pmr-1 Calcium-transporting ATPase, Caenorhabditis elegans

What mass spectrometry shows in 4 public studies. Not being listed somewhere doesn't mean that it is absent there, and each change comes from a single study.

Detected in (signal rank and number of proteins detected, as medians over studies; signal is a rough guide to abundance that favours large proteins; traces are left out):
* young adult	no. 3000 of 5400 (1 study)
* whole animal	no. 3700 of 6000 (1 study)

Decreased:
* UV-B (60 mJ/cm2, 6 h) vs mock treatment — whole L1 larvae of Caenorhabditis elegans lin-52(n771) mutants — 1.8x (n=5)

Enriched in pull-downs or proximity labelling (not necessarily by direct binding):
* SUTU-7::TurboID pull-down vs SEC-61.B TurboID control — streptavidin pull-downs of biotinylated proteins from whole L4/young adult Caenorhabditis elegans MP3 strain — 2.6x (n=3)
* SUTU-7::TurboID pull-down in maco-1 mutant vs SEC-61.B TurboID control — streptavidin pull-downs of biotinylated proteins from whole L4/young adult Caenorhabditis elegans MP3 strain — 3.9x (n=3)